Atxn1 (Ataxin-1) in Mus musculus

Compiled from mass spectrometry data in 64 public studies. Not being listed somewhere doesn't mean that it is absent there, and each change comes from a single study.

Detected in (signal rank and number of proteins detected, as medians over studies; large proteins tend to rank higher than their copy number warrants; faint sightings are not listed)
astrocytes	no. 2000 of 6800 (2 studies, 1000 to 3000)
mast cells	no. 2400 of 6600 (1 study)
B cells	no. 3100 of 7500 (1 study)
cortical neurons	no. 3300 of 7700 (2 studies, 3100 to 3400)
striatum	no. 3300 of 6700 (2 studies, 2900 to 3700)
retina	no. 3500 of 7300 (3 studies, 100 to 4000)
cortex	no. 3500 of 6700 (1 study)
CD8+ T cells	no. 3600 of 6900 (4 studies, 3200 to 4300)
brain	no. 4200 of 8900 (4 studies, 3400 to 4900)
Hepa 1-6 cells	no. 3900 of 7800 (1 study)
forebrain excitatory neurons	no. 3000 of 4700 (1 study)
liver	no. 4200 of 8600 (4 studies, 1100 to 5200)
hippocampal neurons	no. 4100 of 8000 (1 study)
hepatoma cells	no. 4300 of 8600 (1 study)
glomeruli	no. 4700 of 9700 (1 study)
embryonic fibroblasts	no. 4400 of 8200 (5 studies, 380 to 6000)
cerebellum	no. 3800 of 6300 (2 studies, 3300 to 4400)
primary neurons	no. 4800 of 9200 (1 study)
colon epithelial cells	no. 4200 of 6800 (1 study)
lung fibroblasts	no. 4400 of 7100 (1 study)
hippocampus	no. 4400 of 7000 (4 studies, 2800 to 4900)
E0771 cells	no. 4100 of 6000 (1 study)
kidney	no. 5400 of 11000 (1 study)
podocytes	no. 4600 of 7400 (1 study)
pancreas	no. 4800 of 7900 (1 study)
lymph node T cells	no. 4500 of 7000 (1 study)
bone marrow-derived macrophages	no. 4300 of 6100 (1 study)
splenic red pulp macrophages	no. 4400 of 6400 (1 study)
cerebral cortex	no. 4900 of 7000 (5 studies, 3500 to 5900)
Th2 cells	no. 5000 of 7200 (1 study)
fibroblasts	no. 5500 of 7900 (1 study)
thalamus	no. 6100 of 8800 (1 study)
lung	no. 6500 of 9700 (1 study)

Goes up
B cells purified from lymph nodes of adult C57BL/6 mice | anti-IgM (40 h) vs naive | quantified only in IgM (n=3)
B cells purified from lymph nodes of adult C57BL/6 mice | anti-IgM + anti-CD40 (40 h) vs naive | quantified only in IgM + CD40 (n=3)
B cells purified from lymph nodes of adult C57BL/6 mice | anti-IgM + anti-CD40 + IL-4 (40 h) vs naive | quantified only in IgM + CD40 + IL-4 (n=3)
B cells purified from lymph nodes of adult C57BL/6 mice | anti-IgM + IL-4 (40 h) vs naive | quantified only in IgM + IL-4 (n=3)
single pre-implantation mouse embryos | mTOR inhibitor (5 days) vs normal E4.5 | 2.5x (n=4)
CD8+ T cells from wild-type mice | CD3/CD28 stimulation for 48 h vs not stimulated, Foxk1 knockout | 1.9x (n=4)
EpCAM+ colonic epithelial cells sorted from distal colon of C57BL/6 mice | C. rodentium-attached vs non-attached cells, CRM12 infection at 6 dpi | 1.3x (n=3)

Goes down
splenic CD23+ B cells from mice, purified and stimulated in vitro | TLR9 ligand added vs none, in wild-type B cells stimulated with anti-IgM and anti-CD40 | 1.6x (n=4)
splenic CD23+ B cells from mice, purified and stimulated in vitro | TLR9 ligand added vs none, in Rock1 knockout B cells stimulated with anti-IgM and anti-CD40 | 1.5x (n=4)
single pre-implantation mouse embryos | FOXO inhibitor vs none, both under mTOR inhibitor for 5 days | 2.4x (n=4)
CD8 T cells sorted from lymph nodes of P14 TCR-transgenic mice after in vitro peptide stimulation | PD184352 (2 uM) vs no inhibitor, both GP33-stimulated for 24 h | 2.6x (n=3)
decellularized extracellular matrix of colon from mice | DSS colitis day 10 vs healthy | 2.8x (n=5)
decellularized extracellular matrix of colon from mice | DSS colitis day 80 vs healthy | 5.3x (n=5)
mouse embryonic fibroblasts and early iPSC colonies during reprogramming with Yamanaka factors | CYLD-deficient vs wild-type, day 4 of reprogramming | 2.6x (n=3)
mouse embryonic fibroblasts and early iPSC colonies during reprogramming with Yamanaka factors | day 3 vs day 0 of reprogramming, wild-type | 3.5x (n=3)
mouse embryonic fibroblasts and early iPSC colonies during reprogramming with Yamanaka factors | day 3 vs day 0 of reprogramming, CYLD-deficient | 3.8x (n=3)

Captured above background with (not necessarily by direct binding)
BioID streptavidin pull-downs from cultured mouse cortical neurons | MECP2 BioID pull-down vs luciferase BioID control | 3.2x (n=3)

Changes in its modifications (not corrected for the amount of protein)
S213 phosphorylation (P54254): mouse Ba/F3 pro-B cells expressing JAK2 | JAK2 V617F vs wild-type JAK2, both untreated | 1.8x higher (n=4)
S382 phosphorylation (P54254): mouse Ba/F3 pro-B cells expressing JAK2 | JAK2 V617F vs wild-type JAK2, both untreated | 1.5x lower (n=4)
S382 phosphorylation (P54254): hippocampus of adult male C57BL/6N mice | pilocarpine-induced status epilepticus vs mock treatment, both 4 h after, diazepam given to both | 1.6x lower (n=4)
S62 phosphorylation (P54254): mouse 3T3-L1 adipocytes differentiated in culture | insulin (100 nM, 10 min) vs no insulin, in control cells | quantified only in control insulin (n=6)
S62 phosphorylation (P54254): mouse 3T3-L1 adipocytes differentiated in culture | insulin (100 nM, 10 min) vs no insulin, in dexamethasone-treated cells | quantified only in dex insulin (n=4)
S62 phosphorylation (P54254): mouse 3T3-L1 adipocytes differentiated in culture | insulin (100 nM, 10 min) vs no insulin, in MPQ-treated cells | quantified only in MPQ insulin (n=4)
S62 phosphorylation (P54254): mouse 3T3-L1 adipocytes differentiated in culture | chronic insulin vs untreated, both insulin-stimulated | 10x lower (n=4)
S62 phosphorylation (P54254): ULK1/ULK2 double knockout mouse embryonic fibroblasts | HBSS starvation (1 h) vs fed DMEM, in ULK1-re-expressing cells | 4.3x lower (n=5)
S62 phosphorylation (P54254): hippocampus of adult male C57BL/6N mice | pilocarpine-induced status epilepticus vs mock treatment, both 4 h after, diazepam given to both | 2x higher (n=4)